**Homo sapiens Astacin-like metalloendopeptidase (ASTL)**

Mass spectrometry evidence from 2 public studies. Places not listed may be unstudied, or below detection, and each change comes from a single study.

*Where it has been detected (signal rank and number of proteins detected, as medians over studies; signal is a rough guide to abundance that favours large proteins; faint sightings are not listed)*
- germinal vesicle oocytes; #38 of 6000 (1 study)
- oocytes; #53 of 1900 (1 study)
- 2-cell embryo; #190 of 6100 (1 study)
- blastocyst; #410 of 5800 (1 study)

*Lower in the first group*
- human oocytes and preimplantation embryos from clinically discarded material; 2-cell embryo vs germinal vesicle oocyte: 6.3-fold (n=2)